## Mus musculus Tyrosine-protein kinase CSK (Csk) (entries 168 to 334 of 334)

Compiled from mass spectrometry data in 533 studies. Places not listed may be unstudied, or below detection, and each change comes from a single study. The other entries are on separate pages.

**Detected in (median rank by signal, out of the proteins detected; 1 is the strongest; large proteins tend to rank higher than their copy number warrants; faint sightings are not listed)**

  cecum — #1900 of 4200 (1 study)
  distal colon — #2300 of 6000 (1 study)
  osteoclasts — #1700 of 3400 (1 study)
  brain endothelial cells — #2400 of 6400 (2 studies, 2000 to 2900)
  spinal cord — #1800 of 3400 (4 studies, 1400 to 2100)
  nucleus pulposus — #2000 of 4300 (1 study)
  spermatocytes — #2600 of 7000 (1 study)
  muscle — #1800 of 3500 (1 study)
  NIH-3T3 cells — #2100 of 4900 (5 studies, 1700 to 2600)
  mini-oocytes — #2400 of 6000 (1 study)
  circle of Willis — #2000 of 4000 (1 study)
  tail tendon — #1500 of 2300 (1 study)
  testis — #2600 of 7200 (5 studies, 1000 to 3800)
  intestinal organoids — #2300 of 5300 (2 studies, 1600 to 2900)
  cortico-hippocampal neurons — #2000 of 4000 (1 study)
  E0771 cells — #2400 of 6000 (1 study)
  proximal colon — #2400 of 5900 (1 study)
  epididymal white adipose tissue — #2300 of 5500 (4 studies, 1700 to 2400)
  LM3 cells — #2400 of 5800 (1 study)
  sublingual gland — #2000 of 3900 (1 study)
  large intestine — #2700 of 7300 (1 study)
  intestine — #2800 of 7600 (3 studies, 1800 to 3700)
  cerebellum — #2500 of 6000 (6 studies, 1300 to 3200)
  colon epithelium (Mus musculus with Citrobacter rodentium) — #2600 of 6300 (1 study)
  right atrium — #2400 of 5500 (2 studies, 2000 to 2900)
  neural stem cells — #2100 of 4000 (3 studies, 1500 to 2200)
  cortex — #2700 of 6700 (1 study)
  brain — #2600 of 5900 (28 studies, middle half 1800 to 3200)
  adipose tissue — #2700 of 6500 (1 study)
  primary myoblasts — #2600 of 6000 (1 study)
  cultured hippocampal neurons — #2300 of 4400 (1 study)
  bEnd.3 cells — #2500 of 5300 (2 studies, 2200 to 2800)
  blastocyst — #2500 of 5200 (2 studies, 2300 to 2600)
  C2C12 myotubes — #2100 of 3800 (3 studies, 1600 to 4900)
  retina — #2800 of 6700 (4 studies, 2600 to 4200)
  hypothalamus — #2700 of 6300 (5 studies, 1700 to 4400)
  liver endothelial cells — #2200 of 4100 (1 study)
  kidney — #2600 of 5800 (18 studies, middle half 2300 to 3300)
  pancreatic epithelial cells — #2500 of 5400 (1 study)
  lymph node fibroblastic reticular cells — #1800 of 2800 (1 study)
  glomerular endothelial cells — #2200 of 4000 (1 study)
  lung adenocarcinoma cells — #2600 of 5500 (1 study)
  aorta — #2400 of 4400 (3 studies, 1600 to 3100)
  gonadal adipose tissue — #2900 of 6400 (1 study)
  pancreatic islets — #3000 of 7200 (4 studies, 2600 to 3500)
  MH22a cells — #2900 of 6300 (1 study)
  pluripotent stem cells — #3100 of 7000 (1 study)
  left atrium — #2700 of 5300 (2 studies, 2300 to 3000)
  brainstem — #2600 of 5000 (2 studies, 1800 to 3500)
  hippocampus — #2800 of 5700 (18 studies, middle half 2300 to 3600)
  AML12 cells — #2400 of 4100 (3 studies, 1900 to 2600)
  embryo — #2800 of 5400 (2 studies, 2300 to 3200)
  kidney tubules — #2900 of 6100 (2 studies, 2800 to 3000)
  hepatoma cells — #3500 of 8600 (1 study)
  submandibular gland — #2400 of 3900 (1 study)
  ML-1 cells — #3200 of 7000 (1 study)
  fetal liver HSPCs — #2400 of 3800 (1 study)
  neural retina — #3000 of 6200 (2 studies, 3000 to 3100)
  liver-recruited macrophages — #2600 of 4600 (1 study)
  skeletal muscle — #3100 of 6500 (3 studies, 2400 to 3200)
  MEF cells — #2800 of 5100 (1 study)
  heart — #2700 of 4900 (9 studies, middle half 2500 to 3300)
  thalamus — #3700 of 8800 (1 study)
  prefrontal cortex — #2900 of 5600 (4 studies, 2300 to 3400)
  sperm — #2600 of 4600 (2 studies, 2400 to 2900)
  GT1-7 cells — #2400 of 3700 (1 study)
  heart left ventricle — #2800 of 5100 (2 studies, 2600 to 3100)
  pancreas — #3400 of 7400 (2 studies)
  diaphragm — #3100 of 6100 (1 study)
  gastruloids — #2900 of 5000 (1 study)
  small cell lung cancer cells — #3100 of 5700 (1 study)
  full-grown oocytes — #2600 of 4200 (1 study)
  cerebral cortex — #3300 of 6600 (7 studies, 860 to 4200)
  reprogrammed hepatocytes — #2500 of 3800 (1 study)
  striatum — #3200 of 6100 (6 studies, 1300 to 4300)
  kidney medullary cells — #2700 of 4200 (1 study)
  embryonic stem cells — #3200 of 5900 (14 studies, middle half 2900 to 3500)
  left ventricle — #2900 of 4800 (2 studies, 2600 to 3100)
  cardiomyocytes — #3200 of 5800 (2 studies, 2800 to 3500)
  intestinal epithelial cells — #3600 of 7300 (1 study)
  right ventricle — #3000 of 4900 (3 studies, 2700 to 3300)
  small intestine epithelium — #3000 of 4900 (1 study)
  late 1-cell embryo — #3200 of 5200 (2 studies, 3100 to 3300)
  corpus callosum — #3200 of 5100 (2 studies, 2900 to 3500)
  forebrain excitatory neurons — #3100 of 4700 (1 study)
  CGR8 cells — #3500 of 6000 (1 study)
  mIMCD3 cells — #3300 of 5400 (1 study)
  dentate gyrus — #3200 of 4700 (1 study)
  pancreatic cancer cells — #3900 of 7100 (1 study)
  brown adipose tissue — #3200 of 4700 (5 studies, 1600 to 3700)
  Hepa 1-6 cells — #3700 of 6100 (2 studies, 3000 to 4500)

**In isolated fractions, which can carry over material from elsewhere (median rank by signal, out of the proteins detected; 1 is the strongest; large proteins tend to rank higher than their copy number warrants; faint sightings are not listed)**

  brain endothelial cells, extracellular vesicles — #200 of 4900 (1 study)
  T-cell blasts, T-cell immunological synaptosomes — #230 of 3300 (1 study)
  bone marrow, cytoplasm — #780 of 7300 (1 study)
  C2C12 cells, cytoplasm — #790 of 6900 (1 study)
  bone marrow, membranes — #890 of 8500 (1 study)
  induced regulatory T cells, cell surface — #530 of 2400 (1 study)
  bone marrow neutrophils, neutrophil extracellular traps — #870 of 4600 (1 study)
  T-cell blasts, exosomes — #760 of 3100 (1 study)
  brain microvessels, microvascular fragments — #1500 of 9100 (1 study)
  bone marrow neutrophils, neutrophil extracellular traps (Mus musculus with SFTS virus) — #1100 of 4200 (1 study)
  gonadal white adipocytes, culture medium — #1600 of 6900 (1 study)

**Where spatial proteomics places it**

  cytosol — RAW264.7 cells
  cytoplasm — liver

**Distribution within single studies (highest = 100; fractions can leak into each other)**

  mesangial cells 100, glomerular endothelial cells 15, podocytes 11
  spleen 100, thymus 48, lung 16
  blastocyst 100, morula 52, 4-cell embryo 45, 8-cell embryo 44, down to MII oocytes 32
  microglia 100, cultured microglia 100, BV-2 cells 37
  spleen 100, bone marrow 76, lung 45, stomach 37, down to heart 10
  sciatic nerve 100, paw skin 78, dorsal root ganglion 49, dorsal spinal cord 47
  fractions of neural stem cells: cytosol 100, whole 54, nucleus 15
  fractions of 4T1 cells: small extracellular vesicles 100, large extracellular vesicles 57, blebbisomes 49, motile vesicles 45, down to 2800 g pellet 27

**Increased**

  interscapular brown adipose tissue of mice; high-fat diet vs normal chow diet: 1.3-fold (n=4)
  corpus callosum of mice; lysolecithin lesion at 14 dpi vs no injection: 1.5-fold (n=5)
  mouse embryonic fibroblasts and early iPSC colonies during reprogramming with Yamanaka factors; day 3 vs day 0 of reprogramming, CYLD-deficient: 1.9-fold (n=3)
  mouse embryonic stem cell-derived gastruloids; 96 h vs 0 h: 1.6-fold (n=3)
  mouse embryonic stem cell-derived gastruloids; 120 h vs 0 h: 1.9-fold (n=3)
  mouse embryonic stem cell-derived gastruloids; 72 h vs 0 h: 1.6-fold (n=3)
  neutrophils differentiated from mouse Hoxb8 cells for 4 days vs mouse Hoxb8 cell-derived progenitors, before differentiation; day 4 neutrophils vs day 0 progenitors, control cells: 1.6-fold (n=3)
  leukemia stem cell-enriched GFP+Kit+ bone marrow cells from mice transplanted with LSK cells transduced with an oncogene; AML1-ETO-driven vs MLL-AF9-driven leukemia: 1.8-fold (n=4)
  cytoplasmic fraction of livers from 3-month-old C57BL/6 mice; hepatocyte-specific Atg7 knockout vs control: 1.5-fold
  cytoplasmic fraction of livers from 3-month-old C57BL/6 mice; hepatocyte Atg7 knockout with p62 S351A vs control: 1.6-fold
  cultured primary mouse mast cells; IgE, IL-4 and IL-33 vs untreated: 1.6-fold (n=4)
  oocyte-like cells (mini-oocytes) induced in culture from mouse embryonic stem cells vs fully grown oocytes collected from ovaries of mice; 4F mini-oocytes (day 21) vs in vivo fully grown oocytes: 1.8-fold (n=3)
  oocyte-like cells (mini-oocytes) induced in culture from mouse embryonic stem cells vs fully grown oocytes collected from ovaries of mice; 8F mini-oocytes (day 21) vs in vivo fully grown oocytes: 1.8-fold (n=3)
  pancreas of mice; cerulein-induced acute pancreatitis vs sham: 1.5-fold (n=6)
  right ventricle of mice; Pkp2 conditional knockout vs control: 1.4-fold (n=5)
  spleen of C57BL/6J mice; 4 weeks vs 1 week of age: 2.2-fold (n=10)
  testes of adult mice; Mov10l1 conditional knockout vs littermate control: 1.6-fold (n=5)
  testis of six-week-old male C57 mice; NHWD870 (4 mg/kg, 3 weeks) vs untreated: 1.3-fold (n=3)

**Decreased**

  primary B cells from mouse lymph nodes, activated in culture; LPS + IL-4 stimulation vs naive: 2.2-fold (n=3)
  primary B cells from mouse lymph nodes; activated vs naive: 2.1-fold (n=3)
  CD19+ B cells sorted from lymph nodes of adult C57BL/6 mice; LPS and IL-4 (24 h) vs naive: 1.6-fold (n=3)
  B cells purified from lymph nodes of adult C57BL/6 mice; anti-CD40 + IL-4 (40 h) vs naive: 2.7-fold (n=3)
  B cells purified from lymph nodes of adult C57BL/6 mice; anti-IgM (40 h) vs naive: 2.3-fold (n=3)
  B cells purified from lymph nodes of adult C57BL/6 mice; anti-IgM + anti-CD40 (40 h) vs naive: 3.1-fold (n=3)
  B cells purified from lymph nodes of adult C57BL/6 mice; anti-IgM + anti-CD40 + IL-4 (40 h) vs naive: 4-fold (n=3)
  B cells purified from lymph nodes of adult C57BL/6 mice; anti-IgM + IL-4 (40 h) vs naive: 3.7-fold (n=3)
  brain of C57BL/6J mice; 4 weeks vs 1 week of age: 2.6-fold (n=9)
  primary CD4+ T cells from mice transduced with an empty vector; CD3/CD28 activation for 24 h vs non-stimulated, empty vector: 1.6-fold (n=4)
  primary CD4+ T cells from mice transduced with an empty vector; CD3/CD28 activation for 48 h vs non-stimulated, empty vector: 2.2-fold (n=4)
  CD8+ T cells from wild-type mice; CD3/CD28 stimulation for 48 h vs not stimulated, Foxk1 knockout: 1.7-fold (n=4)
  EpCAM+ colonic epithelial cells sorted from distal colon of C57BL/6 mice; wild-type C. rodentium-attached cells (6 dpi) vs uninfected: 2.6-fold (n=3)
  EpCAM+ colonic epithelial cells sorted from distal colon of C57BL/6 mice; CRM12 C. rodentium-attached cells (6 dpi) vs uninfected: 2.4-fold (n=3)
  mouse E14Tg2a embryonic stem cells; 2iL to serum/LIF for 3 days vs 2iL: 1.6-fold (n=3)
  inguinal white adipose tissue of adult male C57BL/6J mice; high-fat diet-induced obesity vs chow-fed control: 1.8-fold (n=5)
  mouse NIH-3T3 fibroblasts; valinomycin vs vehicle: 1.7-fold (n=3)
  sorted blood reticulocytes of mice; Maea conditional knockout (Vav1-Cre) vs wild type: 1.4-fold (n=2)

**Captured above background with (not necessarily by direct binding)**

  biotinylated proteins captured from hippocampal CA1 pyramidal neurons of mice; PSD95 intrabody-TurboID vs control TurboID, wild-type mice, 1 month: 3-fold (n=4)
  biotinylated proteins captured from hippocampal CA1 pyramidal neurons of mice; PSD95 intrabody-TurboID vs control TurboID, AppNL-G-F mice, 1 month: 2.9-fold (n=4)
  biotinylated proteins captured from hippocampal CA1 pyramidal neurons of mice; PSD95 intrabody-TurboID vs control TurboID, AppNL-G-F mice, 6 months: 2.5-fold (n=4)
  biotinylated proteins captured from hippocampal CA1 pyramidal neurons of mice; PSD95 intrabody-TurboID vs control TurboID: 2.3-fold (n=4)

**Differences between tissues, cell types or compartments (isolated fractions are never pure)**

  extracellular vesicles from mouse 4T1 breast cancer cells; MoVes vs small EVs: 2-fold lower (n=3)
  Mus musculus; brain capillary fraction vs whole brain lysate: 4.4-fold lower (n=4)
  Mus musculus; isolated brain endothelial cells vs full brain tissue: 1.7-fold higher (n=4)
  Mus musculus nuclear extract; kidney vs liver, ZT7: 1.7-fold lower (n=3)
  Mus musculus; liver vs brain: 1.5-fold higher (n=2)
  Mus musculus; liver vs brain: 1.6-fold higher (n=2)
  Mus musculus; lung vs kidney: quantified only in lung (n=3)
  Mus musculus membranes; lung vs liver: 4.8-fold lower (n=3)
  Mus musculus; mesangial cells vs endothelial cells: 5.7-fold higher (n=5)
  mouse neural stem cells; nucleus vs whole cell input: 3.6-fold lower (n=4)
  mouse neural stem cells; nucleus vs cytosol: 6.7-fold lower (n=4)
  Mus musculus T-cell blasts; TIS vs parental cell lysate: 5.2-fold higher (n=3)
  Mus musculus T-cell blasts; TIS vs parental cell lysate: 3.4-fold higher (n=3)
  Mus musculus; thymus vs spleen: 2.3-fold lower (n=3)

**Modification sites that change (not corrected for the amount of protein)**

  Y18 phosphotyrosine (P41241): mouse NMuMG mammary epithelial cells stably expressing the indicated construct; Fgfr2 lacking exon 18 vs full-length Fgfr2: 1.5-fold lower (n=3)